## Proteins co-immunoprecipitated with endogenous PDZD8 from crosslinked human HCT116 colon cancer cells

PDZD8 is an ER transmembrane protein carrying an SMP lipid-transfer domain and is thought to tether the ER to other organelles at membrane contact sites. Human HCT116 colorectal carcinoma cells were treated with the membrane-permeable, thiol-cleavable crosslinker DSP to stabilise weak or transient associations. Endogenous PDZD8 was then immunoprecipitated with an anti-PDZD8 antibody and compared with a mock pull-down that had no antibody.

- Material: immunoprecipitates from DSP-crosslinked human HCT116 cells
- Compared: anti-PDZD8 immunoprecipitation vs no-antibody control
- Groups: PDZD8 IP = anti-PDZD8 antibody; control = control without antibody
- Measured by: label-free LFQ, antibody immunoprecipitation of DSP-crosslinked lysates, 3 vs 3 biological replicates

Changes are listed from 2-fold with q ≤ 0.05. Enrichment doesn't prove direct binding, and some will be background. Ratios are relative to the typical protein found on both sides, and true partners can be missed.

Of 1670 proteins tested, 73 were enriched.

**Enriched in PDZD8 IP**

| symbol | name | fold change | q |
| --- | --- | --- | --- |
| PNPLA6 | Patatin-like phospholipase domain-containing protein 6 | 32× | 6e-05 |
| OSBPL3 | Oxysterol-binding protein-related protein 3 | 16× | 6e-05 |
| OSBPL8 | Oxysterol-binding protein-related protein 8 | 15× | 0.0004 |
| STIM1 | Stromal interaction molecule 1 | 11× | 0.0005 |
| OSBP | Oxysterol-binding protein 1 | 11× | 0.002 |
| FAT1 | Protocadherin Fat 1 | 11× | 0.0006 |
| VAPB | Vesicle-associated membrane protein-associated protein B/C | 8.9× | 0.0005 |
| NFXL1 | NF-X1-type zinc finger protein NFXL1 | 8.2× | 0.003 |
| ESYT1 | Extended synaptotagmin-1 | 7.6× | 0.002 |
| CEP170 | Centrosomal protein of 170 kDa | 7.2× | 0.0003 |
| SRPRA | Signal recognition particle receptor subunit alpha | 6.5× | 0.002 |
| BAG2 | BAG family molecular chaperone regulator 2 | 6.2× | 0.04 |
| MVD | Diphosphomevalonate decarboxylase | 5.7× | 0.005 |
| WFS1 | Wolframin | 5.6× | 0.002 |
| KTN1 | Kinectin | 5.4× | 0.003 |
| CD2AP | CD2-associated protein | 5× | 0.004 |
| VAPA | Vesicle-associated membrane protein-associated protein A | 4.9× | 0.002 |
| COPA | Coatomer subunit alpha | 4.9× | 0.003 |
| INF2 | Inverted formin-2 | 4.5× | 0.01 |
| SCFD1 | Sec1 family domain-containing protein 1 | 4.4× | 0.005 |
| BCAP31 | B-cell receptor-associated protein 31 | 4.2× | 0.03 |
| MVP | Major vault protein | 4.1× | 0.001 |
| PRKAR1A | cAMP-dependent protein kinase type I-alpha regulatory subunit | 3.9× | 0.001 |
| PLOD1 | Procollagen-lysine,2-oxoglutarate 5-dioxygenase 1 | 3.8× | 0.009 |
| VCL | Vinculin | 3.7× | 0.04 |
| EIF3L | Eukaryotic translation initiation factor 3 subunit L | 3.6× | 0.02 |
| UFL1 | E3 UFM1-protein ligase 1 | 3.6× | 0.003 |
| DNAJB11 | DnaJ homolog subfamily B member 11 | 3.4× | 0.03 |
| ITGB4 | Integrin beta-4 | 3.2× | 0.006 |
| ESYT2 | Extended synaptotagmin-2 | 3.1× | 0.01 |
| AFG2A | ATPase family gene 2 protein homolog A | 3× | 0.02 |
| DDRGK1 | DDRGK domain-containing protein 1 | 2.9× | 0.03 |
| SEC22B | Vesicle-trafficking protein SEC22b | 2.9× | 0.02 |
| PTPN1 | Tyrosine-protein phosphatase non-receptor type 1 | 2.9× | 0.04 |
| CSDE1 | Cold shock domain-containing protein E1 | 2.9× | 0.03 |
| BRAT1 | Integrator complex assembly factor BRAT1 | 2.8× | 0.009 |
| C19orf25 | UPF0449 protein C19orf25 | 2.7× | 0.04 |
| SRP54 | Signal recognition particle subunit SRP54 | 2.7× | 0.03 |
| ERLIN1 | Erlin-1 | 2.7× | 0.01 |
| PRDX4 | Peroxiredoxin-4 | 2.6× | 0.03 |
| RAB7A | Ras-related protein Rab-7a | 2.6× | 0.03 |
| EMD | Emerin | 2.5× | 0.03 |
| SRP68 | Signal recognition particle subunit SRP68 | 2.4× | 0.03 |
| SPTLC1 | Serine palmitoyltransferase 1 | 2.4× | 0.03 |
| SH3GL1 | Endophilin-A2 | 2.3× | 0.02 |
| CKAP5 | Cytoskeleton-associated protein 5 | 2.2× | 0.03 |
| CKAP4 | Cytoskeleton-associated protein 4 | 2.2× | 0.04 |
| CCDC47 | PAT complex subunit CCDC47 | 2.2× | 0.04 |
| CANX | Calnexin | 2.1× | 0.05 |
| NFKB2 | Nuclear factor NF-kappa-B p100 subunit | 2× | 0.04 |

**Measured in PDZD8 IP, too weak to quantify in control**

| gene | name | replicates detected |
| --- | --- | --- |
| PDZD8 | PDZ domain-containing protein 8 | 3/3 |
| ZFYVE27 | Protrudin | 3/3 |
| RINT1 | RAD50-interacting protein 1 | 3/3 |
| STX10 | Syntaxin-10 | 3/3 |
| MFF | Mitochondrial fission factor | 3/3 |
| SEL1L | Protein sel-1 homolog 1 | 3/3 |
| KPNA3 | Importin subunit alpha-4 | 3/3 |
| RAB3GAP1 | Rab3 GTPase-activating protein catalytic subunit | 3/3 |
| STIM2 | Stromal interaction molecule 2 | 3/3 |
| SDF2L1 | Stromal cell-derived factor 2-like protein 1 | 3/3 |
| USE1 | Vesicle transport protein USE1 | 3/3 |
| EIF3J | Eukaryotic translation initiation factor 3 subunit J | 3/3 |
| TRIM4 | E3 ubiquitin-protein ligase TRIM4 | 3/3 |
| CALU | Calumenin | 3/3 |
| ATF6 | Cyclic AMP-dependent transcription factor ATF-6 alpha | 3/3 |
| OS9 | Protein OS-9 | 3/3 |
| ANKLE2 | Ankyrin repeat and LEM domain-containing protein 2 | 3/3 |
| PTBP3 | Polypyrimidine tract-binding protein 3 | 3/3 |
| EIF4E | Eukaryotic translation initiation factor 4E | 3/3 |
| NBAS | NBAS subunit of NRZ tethering complex | 3/3 |
| SRP19 | Signal recognition particle 19 kDa protein | 3/3 |
| JAKMIP1 | Janus kinase and microtubule-interacting protein 1 | 3/3 |
| CDKAL1 | Threonylcarbamoyladenosine tRNA methylthiotransferase | 3/3 |

Protrudin (ZFYVE27) was detected only with the PDZD8 antibody, alongside many ER contact-site proteins: the VAP receptors VAPB and VAPA, several oxysterol-binding proteins (OSBP, OSBPL3, OSBPL8), extended synaptotagmin-1 and STIM1 and STIM2. The late-endosome GTPase RAB7A was also enriched. The control lacked antibody, and the crosslinker can capture indirect partners, so not every enriched protein need bind PDZD8 directly.